**Homer1-proximal proteome of mouse hippocampal CA1 pyramidal neurons: Homer1 intrabody-TurboID versus untargeted TurboID (rows 1–180 of 721)**

An intrabody that binds endogenous Homer1 was fused to the biotin ligase TurboID and expressed in CA1 pyramidal neurons of the mouse hippocampus. TurboID biotinylates nearby proteins, which are then captured on streptavidin beads. Homer1 is a scaffold in the deeper cytoplasmic layer of the excitatory postsynaptic density, where it links metabotropic glutamate receptors to Shank proteins. An untargeted TurboID controls for diffuse background labelling.

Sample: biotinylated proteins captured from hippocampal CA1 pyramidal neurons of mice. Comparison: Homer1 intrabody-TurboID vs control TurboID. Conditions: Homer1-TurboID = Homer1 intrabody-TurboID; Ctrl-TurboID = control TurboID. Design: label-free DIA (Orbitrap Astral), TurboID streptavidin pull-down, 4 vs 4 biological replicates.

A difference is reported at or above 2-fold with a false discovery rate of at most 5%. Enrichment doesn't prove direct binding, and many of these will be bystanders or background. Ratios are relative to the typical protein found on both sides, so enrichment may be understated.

Of 7276 proteins compared, 721 were enriched.

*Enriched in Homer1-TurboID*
Homer1 (Homer protein homolog 1) [Q9Z2Y3]: 55-fold, 4/4 agree
Homer3 (Homer protein homolog 3) [Q99JP6]: 53-fold, 4/4 agree
Spata2l (Spermatogenesis-associated protein 2-like protein) [Q8BNN1]: 40-fold, 4/4 agree
Shank1 (SH3 and multiple ankyrin repeat domains protein 1) [D3YZU1]: 33-fold, 4/4 agree
Cit (Citron Rho-interacting kinase) [P49025]: 31-fold, 4/4 agree
Tbkbp1 (TANK-binding kinase 1-binding protein 1) [A2A9T0]: 31-fold, 4/4 agree
Homer2 (Homer protein homolog 2) [Q9QWW1]: 27-fold, 4/4 agree
Cyld (Ubiquitin carboxyl-terminal hydrolase CYLD) [Q80TQ2]: 26-fold, 4/4 agree
Kalrn (Kalirin) [A2CG49]: 21-fold, 4/4 agree
Shank3 (SH3 and multiple ankyrin repeat domains protein 3) [Q4ACU6]: 18-fold, 4/4 agree
Fbxl16 (F-box/LRR-repeat protein 16) [A2RT62]: 16-fold, 4/4 agree
Dab2ip (Disabled homolog 2-interacting protein) [Q3UHC7]: 16-fold, 4/4 agree
Prag1 (Inactive tyrosine-protein kinase PRAG1) [Q571I4]: 15-fold, 4/4 agree
Tamalin (General receptor for phosphoinositides 1-associated scaffold protein) [Q9JJA9]: 14-fold, 4/4 agree
Trim37 (E3 ubiquitin-protein ligase TRIM37) [Q6PCX9]: 14-fold, 4/4 agree
Enah (Protein enabled homolog) [Q03173]: 14-fold, 4/4 agree
Frmpd4 (FERM and PDZ domain-containing protein 4) [A2AFR3]: 12-fold, 4/4 agree
Kctd10 (BTB/POZ domain-containing adapter for CUL3-mediated RhoA degradation protein 3) [Q922M3]: 12-fold, 4/4 agree
Trim9 (E3 ubiquitin-protein ligase TRIM9) [Q8C7M3]: 12-fold, 4/4 agree
Minar1 (Major intrinsically disordered Notch2-binding receptor 1) [Q8K3V7]: 11-fold, 4/4 agree
Gigyf1 (GRB10-interacting GYF protein 1) [Q99MR1]: 11-fold, 4/4 agree
Lzts3 (Leucine zipper putative tumor suppressor 3) [A2AHG0]: 11-fold, 4/4 agree
Cep85l (Centrosomal protein of 85 kDa-like) [A0A1W2P884]: 11-fold, 4/4 agree
Sipa1l2 (Signal-induced proliferation-associated 1-like protein 2) [Q80TE4]: 11-fold, 4/4 agree
Amot (Angiomotin) [Q8VHG2]: 10-fold, 4/4 agree
Sh3rf1 (E3 ubiquitin-protein ligase SH3RF1) [Q69ZI1]: 9.9-fold, 4/4 agree
Wdr20 (WD repeat-containing protein 20) [Q9D5R2]: 9.7-fold, 4/4 agree
Zc3h12c (Probable ribonuclease ZC3H12C) [Q5DTV4]: 9.7-fold, 4/4 agree
Cep85 (Centrosomal protein of 85 kDa) [Q8BMK0]: 9.6-fold, 4/4 agree
Spata2 (Spermatogenesis-associated protein 2) [Q8K004]: 9.6-fold, 4/4 agree
Stxbp4 (Syntaxin-binding protein 4) [Q9WV89]: 9.4-fold, 4/4 agree
Fbf1 (Fas-binding factor 1) [A2A870]: 9.4-fold, 4/4 agree
Plekhg1: 9-fold, 4/4 agree
Ipo8 (Importin-8) [Q7TMY7]: 9-fold, 4/4 agree
Cep135 (Centrosomal protein of 135 kDa) [Q6P5D4]: 9-fold, 4/4 agree
Sh3kbp1 (SH3 domain-containing kinase-binding protein 1) [Q8R550]: 8.9-fold, 4/4 agree
Sh3rf3 (E3 ubiquitin-protein ligase SH3RF3) [Q8C120]: 8.8-fold, 4/4 agree
Prickle1 (Prickle-like protein 1) [Q3U5C7]: 8.8-fold, 4/4 agree
Iqsec2 (IQ motif and SEC7 domain-containing protein 2) [Q5DU25]: 8.6-fold, 4/4 agree
Dlgap2 (Disks large-associated protein 2) [Q8BJ42]: 8.5-fold, 4/4 agree
Dact3 (Dapper homolog 3) [Q0PHV7]: 8.5-fold, 4/4 agree
Kiaa0232 (Uncharacterized protein KIAA0232) [Q80U59]: 8.4-fold, 4/4 agree
Hyls1 (Centriolar and ciliogenesis-associated protein HYLS1) [Q9CXX0]: 8.2-fold, 4/4 agree
Iqgap3: 8.2-fold, 4/4 agree
Dlg3 (Disks large homolog 3) [P70175]: 8.2-fold, 4/4 agree
Dlgap3 (Disks large-associated protein 3) [Q6PFD5]: 8-fold, 4/4 agree
Baiap2 (BAR/IMD domain-containing adapter protein 2) [Q8BKX1]: 8-fold, 4/4 agree
Zc3h12b: 8-fold, 4/4 agree
Asap1 (Arf-GAP with SH3 domain, ANK repeat and PH domain-containing protein 1) [Q9QWY8]: 7.9-fold, 4/4 agree
Ccdc88c (Protein Daple) [Q6VGS5]: 7.8-fold, 4/4 agree
Ppp2r2c (Serine/threonine-protein phosphatase 2A 55 kDa regulatory subunit B gamma isoform) [Q8BG02]: 7.8-fold, 4/4 agree
Ccdc22 (Coiled-coil domain-containing protein 22) [Q9JIG7]: 7.8-fold, 4/4 agree
Nck2 (Cytoplasmic protein NCK2) [O55033]: 7.7-fold, 4/4 agree
Azi2 (5-azacytidine-induced protein 2) [Q9QYP6]: 7.6-fold, 4/4 agree
Ltbp4 (Latent-transforming growth factor beta-binding protein 4) [Q8K4G1]: 7.5-fold, 4/4 agree
Tnpo2 (Transportin-2) [Q99LG2]: 7.3-fold, 4/4 agree
Ablim3 (Actin-binding LIM protein 3) [Q69ZX8]: 7.1-fold, 4/4 agree
Arhgef17 (Rho guanine nucleotide exchange factor 17) [Q80U35]: 7-fold, 4/4 agree
Cpeb4 (Cytoplasmic polyadenylation element-binding protein 4) [Q7TN98]: 7-fold, 4/4 agree
Wwc1 (Protein KIBRA) [Q5SXA9]: 6.8-fold, 4/4 agree
Cpeb2 (Cytoplasmic polyadenylation element-binding protein 2) [Q812E0]: 6.8-fold, 4/4 agree
Frmpd3: 6.8-fold, 4/4 agree
Arhgap44 (Rho GTPase-activating protein 44) [Q5SSM3]: 6.7-fold, 4/4 agree
Git1 (ARF GTPase-activating protein GIT1) [Q68FF6]: 6.7-fold, 4/4 agree
Sestd1 (SEC14 domain and spectrin repeat-containing protein 1) [Q80UK0]: 6.7-fold, 4/4 agree
Usp46 (Ubiquitin carboxyl-terminal hydrolase 46) [P62069]: 6.6-fold, 4/4 agree
Tbk1 (Serine/threonine-protein kinase TBK1) [Q9WUN2]: 6.5-fold, 4/4 agree
Cd2ap (CD2-associated protein) [Q9JLQ0]: 6.5-fold, 4/4 agree
Sipa1l3 (Signal-induced proliferation-associated 1-like protein 3) [G3X9J0]: 6.5-fold, 4/4 agree
Iqsec1 (IQ motif and SEC7 domain-containing protein 1) [Q8R0S2]: 6.5-fold, 4/4 agree
Nyap1 (Neuronal tyrosine-phosphorylated phosphoinositide-3-kinase adapter 1) [Q6PFX7]: 6.4-fold, 4/4 agree
Sipa1l1 (Signal-induced proliferation-associated 1-like protein 1) [Q8C0T5]: 6.4-fold, 4/4 agree
Dlgap4 (Disks large-associated protein 4) [B1AZP2]: 6.4-fold, 4/4 agree
Jcad (Junctional cadherin 5-associated protein) [Q5DTX6]: 6.3-fold, 4/4 agree
Dlg2 (Disks large homolog 2) [Q91XM9]: 6.3-fold, 4/4 agree
Fnbp1l (Formin-binding protein 1-like) [Q8K012]: 6.2-fold, 4/4 agree
Gigyf2 (GRB10-interacting GYF protein 2) [Q6Y7W8]: 6.2-fold, 4/4 agree
Dzank1 (Double zinc ribbon and ankyrin repeat-containing protein 1) [Q8C008]: 6.2-fold, 4/4 agree
Tprn (Taperin) [A2AI08]: 6.1-fold, 4/4 agree
Smg6 (Telomerase-binding protein EST1A) [P61406]: 6.1-fold, 4/4 agree
Sec24b: 6.1-fold, 4/4 agree
Ipo11 (Importin-11) [Q8K2V6]: 6-fold, 4/4 agree
Dock3 (Dedicator of cytokinesis protein 3) [Q8CIQ7]: 5.9-fold, 4/4 agree
Stox2 (Storkhead-box protein 2) [Q499E5]: 5.9-fold, 4/4 agree
Mb21d2 (Nucleotidyltransferase MB21D2) [Q8C525]: 5.8-fold, 4/4 agree
Wwc2 (Protein WWC2) [Q6NXJ0]: 5.7-fold, 4/4 agree
Ulk2 (Serine/threonine-protein kinase ULK2) [Q9QY01]: 5.7-fold, 4/4 agree
Cpeb3 (Cytoplasmic polyadenylation element-binding protein 3) [Q7TN99]: 5.7-fold, 4/4 agree
Peak1 (Inactive tyrosine-protein kinase PEAK1) [Q69Z38]: 5.5-fold, 4/4 agree
Fbxo41 (F-box only protein 41) [Q6NS60]: 5.5-fold, 4/4 agree
Cdkl5 (Cyclin-dependent kinase-like 5) [Q3UTQ8]: 5.5-fold, 4/4 agree
Nck1 (SH2/SH3 adapter protein Nck1) [Q99M51]: 5.5-fold, 4/4 agree
N4bp3 (NEDD4-binding protein 3) [Q8C7U1]: 5.5-fold, 4/4 agree
Tnk2 (Activated CDC42 kinase 1) [O54967]: 5.5-fold, 4/4 agree
Smg7 (Nonsense-mediated mRNA decay factor SMG7) [Q5RJH6]: 5.5-fold, 4/4 agree
Lrrc7 (Leucine-rich repeat-containing protein 7) [Q80TE7]: 5.5-fold, 4/4 agree
Ikbkg (NF-kappa-B essential modulator) [O88522]: 5.5-fold, 4/4 agree
Katnip (Katanin-interacting protein) [Q8C753]: 5.5-fold, 4/4 agree
Cttn (Src substrate cortactin) [Q60598]: 5.4-fold, 4/4 agree
Trio (Triple functional domain protein) [Q0KL02]: 5.4-fold, 4/4 agree
Tank (TRAF family member-associated NF-kappa-B activator) [P70347]: 5.4-fold, 4/4 agree
Unk (RING finger protein unkempt homolog) [Q8BL48]: 5.3-fold, 4/4 agree
Arhgap12 (Rho GTPase-activating protein 12) [Q8C0D4]: 5.3-fold, 4/4 agree
Lats2 (Serine/threonine-protein kinase LATS2) [Q7TSJ6]: 5.3-fold, 4/4 agree
Ppp1r9b (Neurabin-2) [Q6R891]: 5.2-fold, 4/4 agree
Axin1 (Axin-1) [O35625]: 5.2-fold, 4/4 agree
Xrn1 (5'-3' exoribonuclease 1) [P97789]: 5.2-fold, 4/4 agree
Ipo13 (Importin-13) [Q8K0C1]: 5.2-fold, 4/4 agree

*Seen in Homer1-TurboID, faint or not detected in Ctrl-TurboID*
Cntln (Centlein) [A2AM05]: 4/4 replicates
Naa12: 4/4 replicates
Plekhm3 (Pleckstrin homology domain-containing family M member 3) [Q8BM47]: 4/4 replicates
Lrrc45 (Leucine-rich repeat-containing protein 45) [Q8CIM1]: 4/4 replicates
Lzts2 (Leucine zipper putative tumor suppressor 2) [Q91YU6]: 4/4 replicates
Trim41 (E3 ubiquitin-protein ligase TRIM41) [Q5NCC3]: 4/4 replicates
Talpid3 (Protein TALPID3) [E9PV87]: 4/4 replicates
Mphosph9 (M-phase phosphoprotein 9) [A6H5Y1]: 4/4 replicates
Smyd4 (Protein-lysine N-methyltransferase SMYD4) [Q8BTK5]: 4/4 replicates
Dact2 (Dapper homolog 2) [Q7TN08]: 4/4 replicates
Trim45 (E3 ubiquitin-protein ligase TRIM45) [Q6PFY8]: 4/4 replicates
Dok1 (Docking protein 1) [P97465]: 4/4 replicates
Pdzrn4: 4/4 replicates
Nexn (Nexilin) [Q7TPW1]: 4/4 replicates
Garre1: 4/4 replicates
Mypn (Myopalladin) [Q5DTJ9]: 4/4 replicates
Cluap1 (Clusterin-associated protein 1) [Q8R3P7]: 4/4 replicates
Tpgs1 (Tubulin polyglutamylase complex subunit 1) [Q99MS8]: 4/4 replicates
Ten1 (CST complex subunit TEN1) [Q9D7K2]: 4/4 replicates
Arhgap27 (Rho GTPase-activating protein 27) [A2AB59]: 4/4 replicates
Plekhh2 (Pleckstrin homology domain-containing family H member 2) [Q8C115]: 4/4 replicates
Khnyn (Protein KHNYN) [Q80U38]: 4/4 replicates
Katna1 (Katanin p60 ATPase-containing subunit A1) [Q9WV86]: 4/4 replicates
Rtl5 (Retrotransposon Gag-like protein 5) [Q5DTT4]: 4/4 replicates
Anks3 (Ankyrin repeat and SAM domain-containing protein 3) [Q9CZK6]: 4/4 replicates
Lca5 (Lebercilin) [Q80ST9]: 4/4 replicates
Hap1 (Huntingtin-associated protein 1) [O35668]: 4/4 replicates
Rassf8 (Ras association domain-containing protein 8) [Q8CJ96]: 4/4 replicates
Pard3b (Partitioning defective 3 homolog B) [Q9CSB4]: 4/4 replicates
Las2 (Lung adenoma susceptibility protein 2) [Q8CB14]: 4/4 replicates
Nanos1 (Nanos homolog 1) [Q80WY3]: 4/4 replicates
Snx10 (Sorting nexin-10) [Q9CWT3]: 4/4 replicates
Dclk3 (Serine/threonine-protein kinase DCLK3) [Q8BWQ5]: 4/4 replicates
Grid2ip (Delphilin) [Q0QWG9]: 4/4 replicates
Mindy4 (Probable ubiquitin carboxyl-terminal hydrolase MINDY-4) [Q3UQI9]: 4/4 replicates
Cep57l1 (Centrosomal protein CEP57L1) [Q8VDS7]: 4/4 replicates
Sult5a1: 4/4 replicates
Vps54 (Vacuolar protein sorting-associated protein 54) [Q5SPW0]: 4/4 replicates
Capn15 (Calpain-15) [Q9JLG8]: 4/4 replicates
Prr16 (Protein Largen) [A3KMN5]: 4/4 replicates
Cep152 (Centrosomal protein of 152 kDa) [A2AUM9]: 4/4 replicates
Nedd9 (Enhancer of filamentation 1) [O35177]: 4/4 replicates
Paat (ATPase PAAT) [Q9D2Q3]: 4/4 replicates
Filip1 (Filamin-A-interacting protein 1) [Q9CS72]: 4/4 replicates
Marchf7 (E3 ubiquitin-protein ligase MARCHF7) [Q9WV66]: 4/4 replicates
Entr1 (Endosome-associated-trafficking regulator 1) [A2AIW0]: 4/4 replicates
Rerg (Ras-related and estrogen-regulated growth inhibitor) [Q8R367]: 4/4 replicates
Klhl11 (Kelch-like protein 11) [Q8CE33]: 4/4 replicates
Psmb10 (Proteasome subunit beta type-10) [O35955]: 4/4 replicates
Npy1r (Neuropeptide Y receptor type 1) [Q04573]: 4/4 replicates
Fbxo46 (F-box only protein 46) [Q8BG80]: 4/4 replicates
Trim62 (E3 ubiquitin-protein ligase TRIM62) [Q80V85]: 4/4 replicates
Mfsd9 (Major facilitator superfamily domain-containing protein 9) [Q8C0T7]: 4/4 replicates
Abi3 (ABI gene family member 3) [Q8BYZ1]: 4/4 replicates
Bdnf (Neurotrophic factor BDNF precursor form) [P21237]: 4/4 replicates
Cep128 (Centrosomal protein of 128 kDa) [Q8BI22]: 4/4 replicates
Def8 (Differentially expressed in FDCP 8) [Q99J78]: 4/4 replicates
Mpped2 (Metallophosphoesterase MPPED2) [Q9CZJ0]: 4/4 replicates
Spata6 (Spermatogenesis-associated protein 6) [Q3U6K5]: 4/4 replicates
Sgsm2 (Small G protein signaling modulator 2) [Q80U12]: 4/4 replicates
Amt (Aminomethyltransferase, mitochondrial) [Q8CFA2]: 4/4 replicates
Gpn1 (GPN-loop GTPase 1) [Q8VCE2]: 4/4 replicates
Proser3 (Proline and serine-rich protein 3) [Q7TSA6]: 4/4 replicates
Socs7 (Suppressor of cytokine signaling 7) [Q8VHQ2]: 4/4 replicates
Ltbp3 (Latent-transforming growth factor beta-binding protein 3) [Q61810]: 4/4 replicates
Rgl2 (Ral guanine nucleotide dissociation stimulator-like 2) [Q61193]: 4/4 replicates
Cradd (Death domain-containing protein CRADD) [O88843]: 4/4 replicates
Ints7 (Integrator complex subunit 7) [Q7TQK1]: 4/4 replicates
Mex3d (RNA-binding protein MEX3D) [Q3UE17]: 4/4 replicates
Bag1 (BAG family molecular chaperone regulator 1) [Q60739]: 4/4 replicates
Iqub (IQ motif and ubiquitin-like domain-containing protein) [Q8CDK3]: 4/4 replicates
Pak4 (Serine/threonine-protein kinase PAK 4) [Q8BTW9]: 4/4 replicates

Homer1 leads the list. Also strongly enriched are its paralogues Homer3 and Homer2 and its direct partners Shank1 and Shank3, which together form the Homer–Shank lattice. Other strongly enriched proteins include the Rho-pathway regulators citron kinase and kalirin, the deubiquitinase CYLD, and Tamalin, a scaffold for group I metabotropic glutamate receptors.